Title: Proteins secreted into the culture medium by wild-type Vibrio parahaemolyticus BB22OP [1-196 of 787]

Wild-type Vibrio parahaemolyticus BB22OP, an environmental strain of this marine pathogen, was grown in marine LB (3% NaCl). The cells were removed, the medium was filtered, and the proteins left in the medium were precipitated and identified. All strains of this species carry a type VI secretion system, T6SS2, a contractile nanomachine that fires a tube of Hcp proteins tipped with VgrG and PAAR, together with toxic effectors, into neighbouring cells.

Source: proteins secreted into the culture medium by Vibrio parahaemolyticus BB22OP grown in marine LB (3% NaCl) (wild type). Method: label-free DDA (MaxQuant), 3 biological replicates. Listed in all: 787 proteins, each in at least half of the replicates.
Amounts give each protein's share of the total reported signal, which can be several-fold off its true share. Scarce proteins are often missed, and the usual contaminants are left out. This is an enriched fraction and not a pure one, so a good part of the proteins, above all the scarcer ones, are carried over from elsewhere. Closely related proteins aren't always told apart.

{"Id": "VPA1027", "Name": "Hemolysin D", "Abundance (%)": 38}
{"Id": "Q87L18", "Name": "Extracellular deoxyribonuclease Xds", "Abundance (%)": 4.2}
{"Id": "VP0712", "Name": "Lipoprotein", "Abundance (%)": 3.7}
{"Id": "gi|505109457", "Name": "UDP-sugar hydrolase", "Abundance (%)": 2.6}
{"Id": "flaA", "Name": "Polar flagellin A", "Abundance (%)": 1.7}
{"Id": "VP2638", "Name": "Deacetylase DA1", "Abundance (%)": 1.6}
{"Id": "tufA", "Name": "Elongation factor Tu", "Abundance (%)": 1.3}
{"Id": "tdh2", "Name": "Thermostable direct hemolysin 2", "Abundance (%)": 1.3}
{"Id": "VPA0096", "Name": "Outer membrane protein OmpW", "Abundance (%)": 0.98}
{"Id": "VP0323", "Name": "Immunogenic protein", "Abundance (%)": 0.98}
{"Id": "gi|491598651", "Name": "54K polar flagellar sheath protein A", "Abundance (%)": 0.98}
{"Id": "Q87RK7", "Name": "Negative regulator of flagellin synthesis polar flagellar FlgM", "Abundance (%)": 0.98}
{"Id": "ompU", "Name": "Outer membrane protein U", "Abundance (%)": 0.87}
{"Id": "Q87JG5", "Name": "Uncharacterized protein", "Abundance (%)": 0.82}
{"Id": "flaB", "Name": "Polar flagellin B/D", "Abundance (%)": 0.79}
{"Id": "gi|505109517", "Name": "carboxyl-terminal protease", "Abundance (%)": 0.76}
{"Id": "Q87GX9", "Name": "Outer membrane protein A precursor", "Abundance (%)": 0.76}
{"Id": "gi|432508456", "Name": "T1SS secreted agglutinin (RTX)", "Abundance (%)": 0.71}
{"Id": "Q87RZ8", "Name": "lipase family protein", "Abundance (%)": 0.7}
{"Id": "mdh", "Name": "Malate dehydrogenase", "Abundance (%)": 0.69}
{"Id": "VP1952", "Name": "Hcalcium-binding protein", "Abundance (%)": 0.69}
{"Id": "Q87HG6", "Name": "Cytoplasmic alpha-amylase", "Abundance (%)": 0.66}
{"Id": "gi|505109635", "Name": "RHS repeat protein", "Abundance (%)": 0.66}
{"Id": "gi|505125717", "Name": "Outer membrane protein N non-specific porin", "Abundance (%)": 0.64}
{"Id": "flaC", "Name": "Polar flagellin C", "Abundance (%)": 0.6}
{"Id": "VP0764", "Name": "Outer membrane protein OmpA", "Abundance (%)": 0.6}
{"Id": "gi|432508420", "Name": "hypothetical protein VPBB_1457", "Abundance (%)": 0.55}
{"Id": "VP0597", "Name": "Iron-sulfur cluster assembly scaffold protein IscU", "Abundance (%)": 0.53}
{"Id": "VP0778", "Name": "Flagellar hook protein FlgE", "Abundance (%)": 0.52}
{"Id": "VP1393", "Name": "BfdA", "Abundance (%)": 0.51}
{"Id": "VP0580", "Name": "Antioxidant, AhpC/Tsa family", "Abundance (%)": 0.49}
{"Id": "Q87JZ6", "Name": "Putative isomerase", "Abundance (%)": 0.47}
{"Id": "Q87S05", "Name": "Chitinase", "Abundance (%)": 0.42}
{"Id": "VPA1428", "Name": "Azurin", "Abundance (%)": 0.41}
{"Id": "VP0786", "Name": "Hook-associated protein type 3 FlgL", "Abundance (%)": 0.41}
{"Id": "VP0785", "Name": "Polar flagellar hook associated protein type 1 FlgK", "Abundance (%)": 0.4}
{"Id": "VP1243", "Name": "Outer membrane protein beta-barrel domain-containing protein", "Abundance (%)": 0.39}
{"Id": "VgrG", "Name": "VgrG protein", "Abundance (%)": 0.38}
{"Id": "pckA", "Name": "Phosphoenolpyruvate carboxykinase (ATP)", "Abundance (%)": 0.37}
{"Id": "Q87QZ9", "Name": "ABC transporter substrate-binding protein", "Abundance (%)": 0.37}
{"Id": "VPA1401", "Name": "Maltodextrin-binding protein", "Abundance (%)": 0.36}
{"Id": "VP0777", "Name": "Basal-body rod modification protein FlgD", "Abundance (%)": 0.34}
{"Id": "iscS", "Name": "Cysteine desulfurase IscS", "Abundance (%)": 0.33}
{"Id": "VP0048", "Name": "Peptide ABC transporter, periplasmic peptide-binding protein", "Abundance (%)": 0.33}
{"Id": "VP1454", "Name": "Outer membrane protein beta-barrel domain-containing protein", "Abundance (%)": 0.32}
{"Id": "fusA2", "Name": "Elongation factor G 2", "Abundance (%)": 0.3}
{"Id": "VP2599", "Name": "Fructose-bisphosphate aldolase, class II", "Abundance (%)": 0.3}
{"Id": "gi|505126560", "Name": "Maltoporin", "Abundance (%)": 0.3}
{"Id": "Q87G72", "Name": "cell surface and biofilm determinant MfpA", "Abundance (%)": 0.3}
{"Id": "Q87ID8", "Name": "RTX toxins-related Ca2+-binding protein", "Abundance (%)": 0.3}
{"Id": "tsf", "Name": "Elongation factor Ts", "Abundance (%)": 0.29}
{"Id": "ompK", "Name": "Outer membrane protein OmpK", "Abundance (%)": 0.29}
{"Id": "gi|505110263", "Name": "Phage major capsid protein", "Abundance (%)": 0.29}
{"Id": "VP2495", "Name": "Aconitate hydratase B", "Abundance (%)": 0.28}
{"Id": "Q87ID7", "Name": "Flagellar basal-body/hook protein C-terminal domain-containing protein", "Abundance (%)": 0.28}
{"Id": "Q87L23", "Name": "2-oxoadipate dioxygenase/decarboxylase", "Abundance (%)": 0.27}
{"Id": "Q87QY7", "Name": "Isocitrate dehydrogenase", "Abundance (%)": 0.27}
{"Id": "Q87JM2", "Name": "Alkaline serine protease", "Abundance (%)": 0.27}
{"Id": "Q87MJ8", "Name": "Polar flagellar hook-length control protein FliK", "Abundance (%)": 0.27}
{"Id": "Q87R50", "Name": "D-Tyr-tRNAtyr deacylase", "Abundance (%)": 0.27}
{"Id": "Q87HU7", "Name": "putative lipase", "Abundance (%)": 0.27}
{"Id": "Q87Q01", "Name": "4-hydroxyphenylpyruvate dioxygenase", "Abundance (%)": 0.27}
{"Id": "Q87G53", "Name": "Lcl C-terminal domain-containing protein", "Abundance (%)": 0.24}
{"Id": "lpd", "Name": "Dihydrolipoyl dehydrogenase", "Abundance (%)": 0.24}
{"Id": "tdh1", "Name": "Thermostable direct hemolysin 1", "Abundance (%)": 0.24}
{"Id": "gi|505110001", "Name": "Long-chain fatty acid transport protein", "Abundance (%)": 0.23}
{"Id": "fliDP", "Name": "Polar flagellar hook-associated protein 2", "Abundance (%)": 0.23}
{"Id": "Q87PK2", "Name": "ABC-type tungstate transport system, periplasmic binding protein", "Abundance (%)": 0.22}
{"Id": "VP1991", "Name": "5-methyltetrahydropteroyltriglutamate-homocysteine methyltransferase", "Abundance (%)": 0.22}
{"Id": "gi|505126069", "Name": "hypothetical protein VPBB_A0722", "Abundance (%)": 0.21}
{"Id": "VPA0248", "Name": "Putative outer membrane protein OmpA", "Abundance (%)": 0.21}
{"Id": "prt", "Name": "Microbial collagenase", "Abundance (%)": 0.2}
{"Id": "gi|505126539", "Name": "putative lipase", "Abundance (%)": 0.2}
{"Id": "tig", "Name": "Trigger factor", "Abundance (%)": 0.19}
{"Id": "Q87LW7", "Name": "Ferric iron ABC transporter, iron-binding protein", "Abundance (%)": 0.17}
{"Id": "eno", "Name": "Enolase", "Abundance (%)": 0.16}
{"Id": "Q87MW3", "Name": "Superoxide dismutase", "Abundance (%)": 0.16}
{"Id": "VP0793", "Name": "PTS system, glucose-specific IIA component", "Abundance (%)": 0.16}
{"Id": "Q87KQ8", "Name": "Uncharacterized protein", "Abundance (%)": 0.16}
{"Id": "Q87G52", "Name": "putative with regulatory P domain of a subtilisin-like proprotein convertase", "Abundance (%)": 0.15}
{"Id": "VPA1463", "Name": "Lcl C-terminal domain-containing protein", "Abundance (%)": 0.15}
{"Id": "Q87H16", "Name": "Branched-chain amino acid ABC transporter amino acid-binding protein", "Abundance (%)": 0.15}
{"Id": "rplI", "Name": "Large ribosomal subunit protein bL9", "Abundance (%)": 0.15}
{"Id": "Q87R90", "Name": "PKD/Chitinase domain-containing protein", "Abundance (%)": 0.14}
{"Id": "Q87K06", "Name": "Spindolin-related protein", "Abundance (%)": 0.14}
{"Id": "groEL1", "Name": "Chaperonin GroEL 1", "Abundance (%)": 0.14}
{"Id": "grcA", "Name": "Autonomous glycyl radical cofactor", "Abundance (%)": 0.14}
{"Id": "Q87IP0", "Name": "Alcohol dehydrogenase", "Abundance (%)": 0.14}
{"Id": "VP2030", "Name": "30S ribosomal protein S1", "Abundance (%)": 0.14}
{"Id": "gbpA", "Name": "GlcNAc-binding protein A", "Abundance (%)": 0.14}
{"Id": "VP2863", "Name": "Aspartate ammonia-lyase", "Abundance (%)": 0.13}
{"Id": "acsA", "Name": "Acetyl-coenzyme A synthetase", "Abundance (%)": 0.13}
{"Id": "Q87KR5", "Name": "DNA-binding protein HU-alpha", "Abundance (%)": 0.13}
{"Id": "dnaK", "Name": "Chaperone protein DnaK", "Abundance (%)": 0.13}
{"Id": "VP2309", "Name": "Chaperone protein skp", "Abundance (%)": 0.13}
{"Id": "pgk", "Name": "Phosphoglycerate kinase", "Abundance (%)": 0.12}
{"Id": "Q87Q98", "Name": "Agglutination protein", "Abundance (%)": 0.12}
{"Id": "VP0601", "Name": "Ferredoxin", "Abundance (%)": 0.11}
{"Id": "VP0910", "Name": "C4-dicarboxylate-binding periplasmic protein", "Abundance (%)": 0.11}
{"Id": "argD", "Name": "Acetylornithine aminotransferase", "Abundance (%)": 0.11}
{"Id": "rpoA", "Name": "DNA-directed RNA polymerase subunit alpha", "Abundance (%)": 0.11}
{"Id": "VPA1376", "Name": "accessory colonization factor AcfD", "Abundance (%)": 0.11}
{"Id": "rplL", "Name": "Large ribosomal subunit protein bL12", "Abundance (%)": 0.11}
{"Id": "Q87RE7", "Name": "Succinyl-CoA ligase", "Abundance (%)": 0.11}
{"Id": "Q87HS4", "Name": "heme transport protein HutA", "Abundance (%)": 0.11}
{"Id": "tkt2", "Name": "Transketolase 2", "Abundance (%)": 0.1}
{"Id": "hisS", "Name": "Histidine--tRNA ligase", "Abundance (%)": 0.099}
{"Id": "rpoC", "Name": "DNA-directed RNA polymerase subunit beta'", "Abundance (%)": 0.099}
{"Id": "VPA0780", "Name": "N-acylglucosamine 2-epimerase", "Abundance (%)": 0.098}
{"Id": "sucC", "Name": "Succinate--CoA ligase [ADP-forming] subunit beta", "Abundance (%)": 0.097}
{"Id": "Q87LQ7", "Name": "Lipoprotein NlpD", "Abundance (%)": 0.097}
{"Id": "Q87HH4", "Name": "RTX toxins-related Ca2+-binding protein", "Abundance (%)": 0.096}
{"Id": "rplA", "Name": "Large ribosomal subunit protein uL1", "Abundance (%)": 0.095}
{"Id": "VPA1120", "Name": "Putative enoyl-CoA hydratase/isomerase", "Abundance (%)": 0.094}
{"Id": "VPA0226", "Name": "Thermolabile hemolysin", "Abundance (%)": 0.093}
{"Id": "pnp", "Name": "Polyribonucleotide nucleotidyltransferase", "Abundance (%)": 0.093}
{"Id": "VP1103", "Name": "Alanine dehydrogenase", "Abundance (%)": 0.093}
{"Id": "VP0797", "Name": "Cysteine synthase", "Abundance (%)": 0.092}
{"Id": "VP0363", "Name": "Glycerol dehydrogenase GldH", "Abundance (%)": 0.089}
{"Id": "rplS", "Name": "Large ribosomal subunit protein bL19", "Abundance (%)": 0.088}
{"Id": "gi|505109350", "Name": "GGDEF family member", "Abundance (%)": 0.087}
{"Id": "VPA0850", "Name": "UPF0312 protein VPA0850", "Abundance (%)": 0.086}
{"Id": "tal", "Name": "Transaldolase", "Abundance (%)": 0.084}
{"Id": "Q87MR9", "Name": "Uncharacterized protein", "Abundance (%)": 0.084}
{"Id": "flaG", "Name": "Protein FlaG", "Abundance (%)": 0.083}
{"Id": "Q87NZ0", "Name": "L-proline glycine betaine binding ABC transporter protein ProX", "Abundance (%)": 0.081}
{"Id": "tnaA", "Name": "Tryptophanase", "Abundance (%)": 0.076}
{"Id": "VP0285", "Name": "Peptidyl-prolyl cis-trans isomerase", "Abundance (%)": 0.075}
{"Id": "VP2519", "Name": "Pyruvate dehydrogenase E1 component", "Abundance (%)": 0.074}
{"Id": "VPA0552", "Name": "Cold shock DNA-binding domain protein", "Abundance (%)": 0.074}
{"Id": "Q87TI8", "Name": "Putative hyperosmotically inducible periplasmic protein", "Abundance (%)": 0.072}
{"Id": "rpoB", "Name": "DNA-directed RNA polymerase subunit beta", "Abundance (%)": 0.071}
{"Id": "gi|658986572", "Name": "phage capsid protein", "Abundance (%)": 0.07}
{"Id": "adk", "Name": "Adenylate kinase", "Abundance (%)": 0.069}
{"Id": "VPA1657", "Name": "Ferric siderophore receptor homolog", "Abundance (%)": 0.069}
{"Id": "Q87MA2", "Name": "Peptidyl-prolyl cis-trans isomerase ppiA precursor", "Abundance (%)": 0.069}
{"Id": "VPA0652", "Name": "Copper chaperone PCu(A)C", "Abundance (%)": 0.068}
{"Id": "VP1642", "Name": "Putative trypsin", "Abundance (%)": 0.068}
{"Id": "VP0842", "Name": "Citrate synthase", "Abundance (%)": 0.066}
{"Id": "VP0994", "Name": "Formate acetyltransferase", "Abundance (%)": 0.066}
{"Id": "VPA0805", "Name": "Glycine cleavage system protein T2", "Abundance (%)": 0.065}
{"Id": "purA", "Name": "Adenylosuccinate synthetase", "Abundance (%)": 0.063}
{"Id": "VP2354", "Name": "Putative lipoprotein", "Abundance (%)": 0.062}
{"Id": "gi|505110268", "Name": "Conserved hypothetical phage protein", "Abundance (%)": 0.061}
{"Id": "VP2783", "Name": "Peptidyl-prolyl cis-trans isomerase", "Abundance (%)": 0.061}
{"Id": "rpsG", "Name": "Small ribosomal subunit protein uS7", "Abundance (%)": 0.059}
{"Id": "VPA0128", "Name": "Biotin sulfoxide reductase", "Abundance (%)": 0.058}
{"Id": "VP1455", "Name": "Outer membrane protein beta-barrel domain-containing protein", "Abundance (%)": 0.058}
{"Id": "gi|432509519", "Name": "Phage-related tail fiber protein", "Abundance (%)": 0.057}
{"Id": "Q87FM3", "Name": "Vibrioferrin receptor PvuA", "Abundance (%)": 0.057}
{"Id": "Q87S08", "Name": "Inosine-5-monophosphate dehydrogenase", "Abundance (%)": 0.057}
{"Id": "Q87SQ8", "Name": "Phosphoenolpyruvate-dihydroxyacetone phosphotransferase, dihydroxyacetone binding subunit DhaK", "Abundance (%)": 0.056}
{"Id": "Q87P67", "Name": "Tricarboxylate transport protein TctC", "Abundance (%)": 0.056}
{"Id": "Q87MZ6", "Name": "ABC transporter substrate-binding protein", "Abundance (%)": 0.055}
{"Id": "VPA0372", "Name": "Phosphoenolpyruvate synthase", "Abundance (%)": 0.055}
{"Id": "kbl", "Name": "2-amino-3-ketobutyrate coenzyme A ligase", "Abundance (%)": 0.055}
{"Id": "gcvP", "Name": "Glycine dehydrogenase (decarboxylating)", "Abundance (%)": 0.055}
{"Id": "VP0304", "Name": "Protein YtfJ", "Abundance (%)": 0.053}
{"Id": "Q87R38", "Name": "Uridine phosphorylase", "Abundance (%)": 0.052}
{"Id": "gi|505110273", "Name": "hypothetical protein VPBB_2575", "Abundance (%)": 0.052}
{"Id": "VPA0318", "Name": "Putative outer membrane protein OmpV", "Abundance (%)": 0.052}
{"Id": "Q87FN7", "Name": "Neopullulanase", "Abundance (%)": 0.051}
{"Id": "VP0848", "Name": "Dihydrolipoyllysine-residue succinyltransferase component of 2-oxoglutarate dehydrogenase complex", "Abundance (%)": 0.05}
{"Id": "Q87IG9", "Name": "Arginine ABC transporter periplasmic arginine-binding protein ArtI", "Abundance (%)": 0.05}
{"Id": "hscA", "Name": "Chaperone protein HscA homolog", "Abundance (%)": 0.05}
{"Id": "gi|505110095", "Name": "hypothetical protein VPBB_2220", "Abundance (%)": 0.049}
{"Id": "VP0496", "Name": "Threonine synthase", "Abundance (%)": 0.049}
{"Id": "fbp", "Name": "Fructose-1,6-bisphosphatase class 1", "Abundance (%)": 0.049}
{"Id": "Q87QE6", "Name": "Heat shock protein HslJ", "Abundance (%)": 0.049}
{"Id": "VP2157", "Name": "Glyceraldehyde-3-phosphate dehydrogenase", "Abundance (%)": 0.049}
{"Id": "atpA", "Name": "ATP synthase subunit alpha", "Abundance (%)": 0.048}
{"Id": "rpiA", "Name": "Ribose-5-phosphate isomerase A", "Abundance (%)": 0.048}
{"Id": "Q87KW8", "Name": "P pilus assembly", "Abundance (%)": 0.047}
{"Id": "secB", "Name": "Protein-export protein SecB", "Abundance (%)": 0.047}
{"Id": "Q87G50", "Name": "Protease II", "Abundance (%)": 0.046}
{"Id": "Q87H88", "Name": "Putative lipoprotein", "Abundance (%)": 0.045}
{"Id": "VPA0979", "Name": "Ferric aerobactin receptor", "Abundance (%)": 0.045}
{"Id": "Q87MV7", "Name": "aspartate-semialdehyde dehydrogenase", "Abundance (%)": 0.045}
{"Id": "VPA0567", "Name": "Glyoxalase", "Abundance (%)": 0.045}
{"Id": "VPA1025", "Name": "Type VI secretion protein", "Abundance (%)": 0.044}
{"Id": "fusA1", "Name": "Elongation factor G 1", "Abundance (%)": 0.043}
{"Id": "tpiA", "Name": "Triosephosphate isomerase", "Abundance (%)": 0.043}
{"Id": "VPA0917", "Name": "Conjugal transfer protein TraF", "Abundance (%)": 0.042}
{"Id": "Q87M77", "Name": "Glycerophosphoryl diester phosphodiesterase", "Abundance (%)": 0.042}
{"Id": "VPA0219", "Name": "Uncharacterized protein", "Abundance (%)": 0.041}
{"Id": "rplY", "Name": "Large ribosomal subunit protein bL25", "Abundance (%)": 0.041}
{"Id": "gcvH", "Name": "Glycine cleavage system H protein", "Abundance (%)": 0.04}
{"Id": "fabV1", "Name": "Enoyl-[acyl-carrier-protein] reductase [NADH] 1", "Abundance (%)": 0.04}
{"Id": "VP3001", "Name": "Thioredoxin", "Abundance (%)": 0.039}
{"Id": "VPA005", "Name": "Chitinase", "Abundance (%)": 0.039}
{"Id": "gpmI", "Name": "2,3-bisphosphoglycerate-independent phosphoglycerate mutase", "Abundance (%)": 0.039}
{"Id": "VP2850", "Name": "putative low-complexity protein", "Abundance (%)": 0.038}
{"Id": "Q87PZ9", "Name": "Fumarylacetoacetase", "Abundance (%)": 0.038}
{"Id": "VP1525", "Name": "Putrescine-binding periplasmic protein", "Abundance (%)": 0.038}
{"Id": "Q87PB1", "Name": "Tail-specific protease precursor", "Abundance (%)": 0.037}
{"Id": "rplK", "Name": "Large ribosomal subunit protein uL11", "Abundance (%)": 0.037}

The most abundant protein is VPA1027, listed here as hemolysin D; this locus encodes Hcp2, the tube protein of T6SS2. Much of the rest is typical cell-surface and exported material: an extracellular nuclease, polar flagellins, flagellar sheath and hook proteins, outer membrane porins, RTX-type proteins and thermostable direct hemolysin. Cytoplasmic proteins such as elongation factor Tu and malate dehydrogenase are also present, which suggests some cell lysis or release of membrane vesicles into the medium.